**Arabidopsis thaliana YSL6, Probable metal-nicotianamine transporter YSL6**

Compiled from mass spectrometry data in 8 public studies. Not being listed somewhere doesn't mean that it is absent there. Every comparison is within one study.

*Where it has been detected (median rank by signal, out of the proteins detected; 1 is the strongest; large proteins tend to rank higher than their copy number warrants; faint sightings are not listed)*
seed  no. 2100 of 7800 (1 study)
dry seed  no. 1600 of 2800 (1 study)
root  no. 2800 of 7100 (2 studies, 2500 to 3200)
shoot  no. 3500 of 6100 (2 studies, 2600 to 4300)

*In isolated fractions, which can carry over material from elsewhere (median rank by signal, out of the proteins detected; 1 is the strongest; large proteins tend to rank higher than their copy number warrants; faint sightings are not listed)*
seed, polysomes  no. 420 of 5300 (1 study)
root, plasma membrane  no. 1100 of 4800 (1 study)
seed, monosomes  no. 1600 of 6300 (1 study)

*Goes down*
leaves of mature rosette of Arabidopsis thaliana; ciaf1-1 mutant vs wild type Col-0: 1.3x (n=2)